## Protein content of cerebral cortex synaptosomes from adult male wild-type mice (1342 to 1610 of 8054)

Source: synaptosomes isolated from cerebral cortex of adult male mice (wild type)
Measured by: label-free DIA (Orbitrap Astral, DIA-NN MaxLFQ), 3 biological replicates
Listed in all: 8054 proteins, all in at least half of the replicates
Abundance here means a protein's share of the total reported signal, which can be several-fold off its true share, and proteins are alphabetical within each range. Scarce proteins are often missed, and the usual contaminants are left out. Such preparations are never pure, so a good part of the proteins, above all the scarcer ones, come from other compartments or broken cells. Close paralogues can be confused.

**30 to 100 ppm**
Gene,Accession,Protein name,Known location
2310061I04Rik,2310061I04Rik,,
Abcd2,Q61285,ATP-binding cassette sub-family D member 2,peroxisome
Ablim2,Q8BL65,Actin-binding LIM protein 2,cytoplasm
Acaa1a,Q921H8,"3-ketoacyl-CoA thiolase A, peroxisomal",peroxisome
Aco1,P28271,Cytoplasmic aconitate hydratase,cytoplasm and cytosol
Acot2,Q9QYR9,"Acyl-coenzyme A thioesterase 2, mitochondrial",mitochondrion
Acox1,Q9R0H0,Peroxisomal acyl-coenzyme A oxidase 1,peroxisome
Acsf2,Q8VCW8,"Medium-chain acyl-CoA ligase ACSF2, mitochondrial",mitochondrion
Actn2,Q9JI91,Alpha-actinin-2,cytoplasm and myofibril
Adcy5,P84309,Adenylate cyclase type 5,cell membrane and cell projection
Adss2,P46664,Adenylosuccinate synthetase isozyme 2,cytoplasm and mitochondrion
Afg3l2,Q8JZQ2,Mitochondrial inner membrane m-AAA protease component AFG3L2,mitochondrion
Agap3,Q8VHH5,"Arf-GAP with GTPase, ANK repeat and PH domain-containing protein 3",cytoplasm
Agpat1,O35083,1-acyl-sn-glycerol-3-phosphate acyltransferase alpha,endoplasmic reticulum
Aifm3,Q3TY86,Apoptosis-inducing factor 3,mitochondrion
Akt1,P31750,RAC-alpha serine/threonine-protein kinase,cytoplasm and nucleus
Aldh1b1,Q9CZS1,"Aldehyde dehydrogenase X, mitochondrial",mitochondrion
Aldh4a1,Q8CHT0,"Delta-1-pyrroline-5-carboxylate dehydrogenase, mitochondrial",mitochondrion
Aldh9a1,Q9JLJ2,4-trimethylaminobutyraldehyde dehydrogenase,cytoplasm and cytosol
Alg2,Q9DBE8,"Alpha-1,3/1,6-mannosyltransferase ALG2",endoplasmic reticulum
Arsb,P50429,Arylsulfatase B,lysosome and cell surface
Astn1,Q61137,Astrotactin-1,cell membrane and perikaryon
Atad1,Q9D5T0,Outer mitochondrial transmembrane helix translocase,mitochondrion and peroxisome
Atic,Q9CWJ9,Bifunctional purine biosynthesis protein ATIC,cytoplasm and cytosol
Atp6v1f,Q9D1K2,V-type proton ATPase subunit F,cytoplasmic vesicle and secretory vesicle
Brk1,Q91VR8,Protein BRICK1,cytoplasm and cytoskeleton
Brsk2,Q69Z98,Serine/threonine-protein kinase BRSK2,cytoplasm and cytoskeleton
C2cd2l,Q80X80,Phospholipid transfer protein C2CD2L,endoplasmic reticulum and cell membrane
Cacna2d3,Q9Z1L5,Voltage-dependent calcium channel subunit alpha-2/delta-3,membrane
Cacnb4,Q8R0S4,Voltage-dependent L-type calcium channel subunit beta-4,
Cacng8,Q8VHW2,Voltage-dependent calcium channel gamma-8 subunit,cell membrane and postsynaptic density membrane
Cad,B2RQC6,Multifunctional protein CAD,cytoplasm and nucleus
Camk1d,Q8BW96,Calcium/calmodulin-dependent protein kinase type 1D,cytoplasm and nucleus
Cdc37,Q61081,Hsp90 co-chaperone Cdc37,cytoplasm
Cdh2,P15116,Cadherin-2,cell membrane and sarcolemma
Cmpk2,Q3U5Q7,"UMP-CMP kinase 2, mitochondrial",mitochondrion
Cnpy2,Q9QXT0,Protein canopy homolog 2,endoplasmic reticulum
Cnr1,P47746,Cannabinoid receptor 1,cell membrane and mitochondrion
Comt,O88587,Catechol O-methyltransferase,cytoplasm and cell membrane
Copb2,O55029,Coatomer subunit beta',cytoplasm and cytosol
Cops5,O35864,COP9 signalosome complex subunit 5,cytoplasm and cytosol
Cops6,O88545,COP9 signalosome complex subunit 6,cytoplasm and nucleus
Crat,P47934,Carnitine O-acetyltransferase,endoplasmic reticulum and peroxisome
Crip2,Q9DCT8,Cysteine-rich protein 2,
Crocc,Q8CJ40,Rootletin,cytoplasm and cytoskeleton
Cryz,P47199,Quinone oxidoreductase,cytoplasm
Csnk1d,Q9DC28,Casein kinase I isoform delta,cytoplasm and nucleus
Cst3,P21460,Cystatin-C,secreted
Cstb,Q62426,Cystatin-B,cytoplasm
Ctu2,Q3U308,Cytoplasmic tRNA 2-thiolation protein 2,cytoplasm
Cul4b,A2A432,Cullin-4B,cytoplasm and nucleus
Cyp46a1,Q9WVK8,Cholesterol 24-hydroxylase,endoplasmic reticulum and microsome membrane
D430041D05Rik,D430041D05Rik,Uncharacterized protein,
Dbnl,Q62418,Drebrin-like protein,cytoplasm and cytoskeleton
Ddb1,Q3U1J4,DNA damage-binding protein 1,cytoplasm and nucleus
Ddx1,Q91VR5,ATP-dependent RNA helicase DDX1,nucleus and cytoplasm
Ddx3y,Q62095,ATP-dependent RNA helicase DDX3Y,cytoplasm and nucleus
Ddx5,Q61656,Probable ATP-dependent RNA helicase DDX5,nucleus and nucleolus
Dgke,Q9R1C6,Diacylglycerol kinase epsilon,membrane and cytoplasm
Dhrs4,Q99LB2,Dehydrogenase/reductase SDR family member 4,peroxisome
Dlgap1,Q9D415,Disks large-associated protein 1,cell membrane and postsynaptic density
Dlgap2,Q8BJ42,Disks large-associated protein 2,cell membrane and postsynaptic density
Dlgap3,Q6PFD5,Disks large-associated protein 3,cell membrane and postsynaptic density
Dnpep,Q9Z2W0,Aspartyl aminopeptidase,cytoplasm
Dync1li2,Q6PDL0,Cytoplasmic dynein 1 light intermediate chain 2,cytoplasm and cytoskeleton
Ech1,O35459,"Delta(3,5)-Delta(2,4)-dienoyl-CoA isomerase, mitochondrial",mitochondrion and peroxisome
Eif3b,Q8JZQ9,Eukaryotic translation initiation factor 3 subunit B,cytoplasm and stress granule
Elmo2,Q8BHL5,Engulfment and cell motility protein 2,cytoplasm and cytosol
Elob,P62869,Elongin-B,nucleus
Enpp6,Q8BGN3,Glycerophosphocholine cholinephosphodiesterase ENPP6,cell membrane
Ephx1,Q9D379,Epoxide hydrolase 1,microsome membrane and endoplasmic reticulum
Ethe1,Q9DCM0,"Persulfide dioxygenase ETHE1, mitochondrial",cytoplasm and nucleus
Exoc6b,A6H5Z3,Exocyst complex component 6B,
Faah,O08914,Fatty-acid amide hydrolase 1,endoplasmic reticulum and Golgi
Faf2,Q3TDN2,FAS-associated factor 2,cytoplasm and lipid droplet
Fbxo41,Q6NS60,F-box only protein 41,
Fkbp4,P30416,Peptidyl-prolyl cis-trans isomerase FKBP4,cytoplasm and cytosol
Ftl1,P29391,Ferritin light chain 1,cytoplasm and cytoplasmic vesicle
G3bp2,P97379,Ras GTPase-activating protein-binding protein 2,cytoplasm and stress granule
Gabbr1,Q9WV18,Gamma-aminobutyric acid type B receptor subunit 1,cell membrane and postsynaptic cell membrane
Gabbr2,Q80T41,Gamma-aminobutyric acid type B receptor subunit 2,cell membrane and postsynaptic cell membrane
Gabrb3,P63080,Gamma-aminobutyric acid receptor subunit beta-3,postsynaptic cell membrane and cell membrane
Gars1,Q9CZD3,Glycine--tRNA ligase,cytoplasm and mitochondrion
Gfap,P03995,Glial fibrillary acidic protein,cytoplasm
Glrx3,Q9CQM9,Glutaredoxin-3,cytoplasm and cytosol
Gnal,Q8CGK7,Guanine nucleotide-binding protein G(olf) subunit alpha,cell membrane
Gps1,Q99LD4,COP9 signalosome complex subunit 1,cytoplasm and nucleus
Gpx1,P11352,Glutathione peroxidase 1,cytoplasm and mitochondrion
Gria4,Q9Z2W8,Glutamate receptor 4,cell membrane and postsynaptic cell membrane
Grm2,Q14BI2,Metabotropic glutamate receptor 2,cell membrane and synapse
Grm5,Q3UVX5,Metabotropic glutamate receptor 5,cell membrane
Grpel1,Q99LP6,"GrpE protein homolog 1, mitochondrial",mitochondrion
Gsk3a,Q2NL51,Glycogen synthase kinase-3 alpha,
Gspt1,Q8R050,Eukaryotic peptide chain release factor GTP-binding subunit ERF3A,
Gsr,P47791,"Glutathione reductase, mitochondrial",mitochondrion and cytoplasm
Gstz1,Q9WVL0,Maleylacetoacetate isomerase,cytoplasm
Gucy1a2,Gucy1a2,,
Gucy1b1,O54865,Guanylate cyclase soluble subunit beta-1,cytoplasm
H1-4,P43274,Histone H1.4,nucleus and chromosome
Hapln4,Q80WM4,Hyaluronan and proteoglycan link protein 4,secreted and extracellular space
Hecw1,Q8K4P8,E3 ubiquitin-protein ligase HECW1,cytoplasm
Hgs,Q99LI8,Hepatocyte growth factor-regulated tyrosine kinase substrate,cytoplasm and early endosome membrane
Hint3,Q9CPS6,Adenosine 5'-monophosphoramidase HINT3,cytoplasm and nucleus
Hmox2,O70252,Heme oxygenase 2,microsome membrane and endoplasmic reticulum
Hnrnph1,O35737,Heterogeneous nuclear ribonucleoprotein H,nucleus and nucleoplasm
Hnrnpu,Q8VEK3,Heterogeneous nuclear ribonucleoprotein U,nucleus and chromosome
Hpcal1,P62748,Hippocalcin-like protein 1,membrane
Hsd17b4,P51660,Peroxisomal multifunctional enzyme type 2,peroxisome
Hsdl1,Q8BTX9,Inactive hydroxysteroid dehydrogenase-like protein 1,mitochondrion
Htt,P42859,Huntingtin,cytoplasm and nucleus
Itgav,P43406,Integrin alpha-V,cell membrane and cell junction
Itm2c,Q91VK4,Integral membrane protein 2C,lysosome and cell membrane
Kcnip2,Q9JJ69,A-type potassium channel modulatory protein KCNIP2,cell membrane
Kcnma1,Q08460,Calcium-activated potassium channel subunit alpha-1,cell membrane
Kgd4,Q9CQX8,Alpha-ketoglutarate dehydrogenase component 4,mitochondrion
Khdrbs3,Q9R226,"KH domain-containing, RNA-binding, signal transduction-associated protein 3",nucleus
Kif3a,P28741,Kinesin-like protein KIF3A,cytoplasm and cytoskeleton
Kit,P05532,Mast/stem cell growth factor receptor Kit,cell membrane and cytoplasm
Klc1,O88447,Kinesin light chain 1,cell projection and growth cone
Lactb,Q9EP89,"Serine beta-lactamase-like protein LACTB, mitochondrial",mitochondrion
Lgi2,Q8K4Z0,Leucine-rich repeat LGI family member 2,secreted
Lrrc7,Q80TE7,Leucine-rich repeat-containing protein 7,cytoplasm and postsynaptic density
Lta4h,P24527,Leukotriene A-4 hydrolase,cytoplasm
Macf1,Macf1,,
Madd,Q80U28,MAP kinase-activating death domain protein,cell membrane and cytoplasm
Mat2a,Q3THS6,S-adenosylmethionine synthase isoform type-2,
Matr3,Q8K310,Matrin-3,nucleus
Mboat7,Q8CHK3,Membrane-bound acylglycerophosphatidylinositol O-acyltransferase MBOAT7,endoplasmic reticulum
Mettl26,Q9DCS2,Methyltransferase-like 26,
Mfn1,Q811U4,Mitofusin-1,mitochondrion
Mfn2,Q80U63,Mitofusin-2,mitochondrion
Micu1,Q8VCX5,"Calcium uptake protein 1, mitochondrial",mitochondrion
Micu3,Q9CTY5,"Calcium uptake protein 3, mitochondrial",mitochondrion
Mmut,P16332,"Methylmalonyl-CoA mutase, mitochondrial",mitochondrion and cytoplasm
Mob4,Q6PEB6,MOB-like protein phocein,cytoplasm and perinuclear region
Mpst,Q99J99,3-mercaptopyruvate sulfurtransferase,cytoplasm and mitochondrion
Mrpl17,Q9D8P4,Large ribosomal subunit protein bL17m,mitochondrion
Mrpl41,Q9CQN7,Large ribosomal subunit protein mL41,mitochondrion
Mrps2,Q924T2,Small ribosomal subunit protein uS2m,mitochondrion
mt-Nd2,P03893,NADH-ubiquinone oxidoreductase chain 2,mitochondrion
Mtdh,Q80WJ7,Protein LYRIC,endoplasmic reticulum and nucleus
Mtfp1,Q9CRB8,Mitochondrial fission process protein 1,mitochondrion
Myh9,Q8VDD5,Myosin-9,cytoplasm and cytoskeleton
Myl12b,Q3THE2,Myosin regulatory light chain 12B,
Myo18a,Q9JMH9,Unconventional myosin-XVIIIa,Golgi and cytoplasm
Naca,Naca,,
Nadk2,Q8C5H8,"NAD kinase 2, mitochondrial",mitochondrion
Nars2,Q8BGV0,Asparaginyl-tRNA synthetase,mitochondrion
Nbea,Q9EPN1,Neurobeachin,membrane and endomembrane system
Ndufb1,P0DN34,NADH dehydrogenase [ubiquinone] 1 beta subcomplex subunit 1,mitochondrion
Ndufs6,P52503,"NADH dehydrogenase [ubiquinone] iron-sulfur protein 6, mitochondrial",mitochondrion
Nebl,Nebl,,
Niban2,Q8R1F1,Protein Niban 2,cytoplasm and cytosol
Nova1,Q9JKN6,RNA-binding protein Nova-1,nucleus
Npm1,Q61937,Nucleophosmin,nucleus and nucleolus
Nptx1,Q62443,Neuronal pentraxin-1,secreted and cytoplasmic vesicle
Nsfl1c,Q9CZ44,NSFL1 cofactor p47,nucleus and Golgi
Nudc,O35685,Nuclear migration protein nudC,cytoplasm and cytoskeleton
Ociad1,Q9CRD0,OCIA domain-containing protein 1,endosome
Ociad2,Q9D8W7,OCIA domain-containing protein 2,endosome and mitochondrion
Pacsin2,Q9WVE8,Protein kinase C and casein kinase substrate in neurons protein 2,cytoplasm and cytoskeleton
Pafah1b3,Q61205,Platelet-activating factor acetylhydrolase IB subunit alpha1,cytoplasm
Paics,Q9DCL9,Bifunctional phosphoribosylaminoimidazole carboxylase/phosphoribosylaminoimidazole succinocarboxamide synthetase,
Pcyox1,Q9CQF9,Prenylcysteine oxidase 1,lysosome
Pcyox1l,Q8C7K6,Prenylcysteine oxidase 1-like,secreted
Pdcd6,P12815,Programmed cell death protein 6,endoplasmic reticulum and cytoplasmic vesicle
Pdia4,P08003,Protein disulfide-isomerase A4,endoplasmic reticulum and melanosome
Pdk1,Q8BFP9,"[Pyruvate dehydrogenase (acetyl-transferring)] kinase isozyme 1, mitochondrial",mitochondrion
Pdk2,Q9JK42,"[Pyruvate dehydrogenase (acetyl-transferring)] kinase isozyme 2, mitochondrial",mitochondrion
Pgam5,Q8BX10,"Serine/threonine-protein phosphatase PGAM5, mitochondrial",mitochondrion
Phactr1,Q2M3X8,Phosphatase and actin regulator 1,cytoplasm and synapse
Picalm,Q7M6Y3,Phosphatidylinositol-binding clathrin assembly protein,cell membrane and membrane
Pih1d1,Q9CQJ2,PIH1 domain-containing protein 1,nucleus
Pitpnm2,Q6ZPQ6,Membrane-associated phosphatidylinositol transfer protein 2,endomembrane system and cytoplasm
Pitrm1,Q8K411,"Presequence protease, mitochondrial",mitochondrion
Pkn1,P70268,Serine/threonine-protein kinase N1,cytoplasm and nucleus
Plcl2,Q8K394,Inactive phospholipase C-like protein 2,cytoplasm
Plcxd3,Q8BLJ3,PI-PLC X domain-containing protein 3,cytoplasm
Por,P37040,NADPH--cytochrome P450 reductase,endoplasmic reticulum
Ppp1r9a,Ppp1r9a,,
Ppp2r2c,Q8BG02,Serine/threonine-protein phosphatase 2A 55 kDa regulatory subunit B gamma isoform,
Ppp2r5c,Q60996,Serine/threonine-protein phosphatase 2A 56 kDa regulatory subunit gamma isoform,nucleus and chromosome
Psmb7,P70195,Proteasome subunit beta type-7,cytoplasm and nucleus
Psmc1,P62192,26S proteasome regulatory subunit 4,cytoplasm and nucleus
Psmc2,P46471,26S proteasome regulatory subunit 7,cytoplasm
Psmc4,P54775,26S proteasome regulatory subunit 6B,cytoplasm and nucleus
Psmc5,P62196,26S proteasome regulatory subunit 8,cytoplasm and nucleus
Psmd1,Q3TXS7,26S proteasome non-ATPase regulatory subunit 1,
Psmd12,Q9D8W5,26S proteasome non-ATPase regulatory subunit 12,
Psmd6,Q99JI4,26S proteasome non-ATPase regulatory subunit 6,
Psmd8,Q9CX56,26S proteasome non-ATPase regulatory subunit 8,
Ptgds,O09114,Prostaglandin-H2 D-isomerase,rough endoplasmic reticulum and nucleus
Ptpn23,Q6PB44,Tyrosine-protein phosphatase non-receptor type 23,nucleus and cytoplasm
Ptprs,B0V2N1,Receptor-type tyrosine-protein phosphatase S,cell membrane and cell projection
Ptrh2,Q8R2Y8,"Peptidyl-tRNA hydrolase 2, mitochondrial",mitochondrion
Pycr3,Q9DCC4,Pyrroline-5-carboxylate reductase 3,cytoplasm
Rabep1,O35551,Rab GTPase-binding effector protein 1,cytoplasm and early endosome
Rad23b,P54728,UV excision repair protein RAD23 homolog B,nucleus and cytoplasm
Ralgapb,Q8BQZ4,Ral GTPase-activating protein subunit beta,
Rars1,Q9D0I9,"Arginine--tRNA ligase, cytoplasmic",cytoplasm and cytosol
Rcan1,Q9JHG6,Calcipressin-1,
Reep2,Q8VCD6,Receptor expression-enhancing protein 2,membrane
Rgs7bp,Q8BQP9,Regulator of G-protein signaling 7-binding protein,nucleus and cytoplasm
Rheb,Q921J2,GTP-binding protein Rheb,endomembrane system and lysosome
Rhog,P84096,Rho-related GTP-binding protein RhoG,cell membrane
Rin1,Q921Q7,Ras and Rab interactor 1,cytoplasm and membrane
Rnf130,Q8VEM1,E3 ubiquitin-protein ligase RNF130,membrane and cytoplasm
Rpl34,Q9D1R9,Large ribosomal subunit protein eL34,cytoplasm and cytosol
Rpl36,P47964,Large ribosomal subunit protein eL36,cytoplasm and cytosol
Rps27,Q6ZWU9,Small ribosomal subunit protein eS27,cytoplasm and nucleus
Rps5,P97461,Small ribosomal subunit protein uS7,cytoplasm and nucleus
Rtcb,Q99LF4,RNA-splicing ligase RtcB homolog,nucleus and cytoplasm
Scamp3,O35609,Secretory carrier-associated membrane protein 3,membrane
Sdr39u1,Q5M8N4,Epimerase family protein SDR39U1,
Sh2b2,Q9JID9,SH2B adapter protein 2,cytoplasm and cell membrane
Sh3bgrl2,Q8BG73,SH3 domain-binding glutamic acid-rich-like protein 2,nucleus
Sipa1l1,Q8C0T5,Signal-induced proliferation-associated 1-like protein 1,cytoplasm and cytoskeleton
Slc17a6,Q8BLE7,Vesicular glutamate transporter 2,cytoplasmic vesicle and secretory vesicle
Slc25a25,A2ASZ8,Mitochondrial adenyl nucleotide antiporter SLC25A25,mitochondrion
Slc25a27,Q9D6D0,Mitochondrial uncoupling protein 4,mitochondrion and cell projection
Slc25a51,Q5HZI9,Mitochondrial nicotinamide adenine dinucleotide transporter SLC25A51,mitochondrion
Slc39a10,Q6P5F6,Zinc transporter ZIP10,cell membrane and apical cell membrane
Slc44a1,Q6X893,Choline transporter-like protein 1,cell membrane and mitochondrion
Slc6a7,Q6PGE7,Sodium-dependent proline transporter,synaptic cell membrane
Slc7a8,Q9QXW9,Large neutral amino acids transporter small subunit 2,cell membrane and basolateral cell membrane
Slc9a1,Q61165,Sodium/hydrogen exchanger 1,cell membrane and basolateral cell membrane
Slitrk4,Q810B8,SLIT and NTRK-like protein 4,membrane and cell membrane
Smap2,Q7TN29,Stromal membrane-associated protein 2,cytoplasm
Snd1,Q78PY7,Staphylococcal nuclease domain-containing protein 1,cytoplasm and nucleus
Snph,Q80U23,Syntaphilin,membrane and synapse
Snx12,O70493,Sorting nexin-12,membrane
Snx27,Q3UHD6,Sorting nexin-27,early endosome membrane and cytoplasm
Sorbs2,Q3UTJ2,Sorbin and SH3 domain-containing protein 2,cytoplasm and perinuclear region
Specc1,Q5SXY1,Cytospin-B,nucleus and membrane
Src,P05480,Proto-oncogene tyrosine-protein kinase Src,cell membrane and mitochondrion
Sri,Q6P069,Sorcin,cytoplasm and sarcoplasmic reticulum membrane
Stk32c,Q8QZV4,Serine/threonine-protein kinase 32C,
Stoml2,Q99JB2,"Stomatin-like protein 2, mitochondrial",cell membrane and mitochondrion
Strap,Q9Z1Z2,Serine-threonine kinase receptor-associated protein,cytoplasm and nucleus
Stxbp5,Q8K400,Syntaxin-binding protein 5,cytoplasm and cell membrane
Sult4a1,P63046,Sulfotransferase 4A1,cytoplasm
Syncrip,Q7TMK9,Heterogeneous nuclear ribonucleoprotein Q,nucleus and nucleoplasm
Syt3,O35681,Synaptotagmin-3,cell membrane and cytoplasmic vesicle
Tamm41,Q3TUH1,"Phosphatidate cytidylyltransferase, mitochondrial",mitochondrion
Tbc1d24,Q3UUG6,TBC1 domain family member 24,cell membrane and cytoplasm
Tecpr1,Q80VP0,Tectonin beta-propeller repeat-containing protein 1,cytoplasmic vesicle and autophagosome membrane
Thnsl1,Q8BH55,Threonine synthase-like 1,
Timm23,Q9WTQ8,Mitochondrial import inner membrane translocase subunit Tim23,mitochondrion
Timm50,Q9D880,Mitochondrial import inner membrane translocase subunit TIM50,mitochondrion
Tmed2,Q9R0Q3,Transmembrane emp24 domain-containing protein 2,cytoplasmic vesicle membrane and cytoplasmic vesicle
Tmem30a,Q8VEK0,Cell cycle control protein 50A,membrane and cell membrane
Tmx3,Q8BXZ1,Protein disulfide-isomerase TMX3,endoplasmic reticulum
Tnpo2,Q99LG2,Transportin-2,cytoplasm and nucleus
Trim2,Q9ESN6,Tripartite motif-containing protein 2,cytoplasm
Trio,Q0KL02,Triple functional domain protein,cytoplasm and cell projection
Tsn,Q62348,Translin,cytoplasm and nucleus
Ubr4,A2AN08,E3 ubiquitin-protein ligase UBR4,cytoplasm and cytoskeleton
Usp9x,P70398,Ubiquitin carboxyl-terminal hydrolase 9X,cytoplasm and cytosol
Uvrag,Q8K245,UV radiation resistance-associated protein,late endosome and lysosome
Vars1,Q9Z1Q9,Valine--tRNA ligase,
Vps26a,P40336,Vacuolar protein sorting-associated protein 26A,cytoplasm and endosome membrane
Vps39,Q8R5L3,Vam6/Vps39-like protein,cytoplasm and lysosome
Vps45,P97390,Vacuolar protein sorting-associated protein 45,Golgi and endosome membrane
Vps51,Q3UVL4,Vacuolar protein sorting-associated protein 51 homolog,Golgi and recycling endosome
Vps53,Q8CCB4,Vacuolar protein sorting-associated protein 53 homolog,Golgi and endosome membrane
Vta1,Q9CR26,Vacuolar protein sorting-associated protein VTA1 homolog,cytoplasm and endosome membrane
Wbp2,P97765,WW domain-binding protein 2,cytoplasm and nucleus
Yars1,Q91WQ3,"Tyrosine--tRNA ligase, cytoplasmic",cytoplasm and nucleus
Yeats2,Q3TUF7,YEATS domain-containing protein 2,nucleus